Title: SM 29:1

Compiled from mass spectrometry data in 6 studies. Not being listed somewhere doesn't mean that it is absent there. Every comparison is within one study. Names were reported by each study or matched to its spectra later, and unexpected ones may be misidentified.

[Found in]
blood plasma (Homo sapiens) | 3 studies
blood serum (Homo sapiens) | 2 studies
kidney (Mus musculus) | 1 study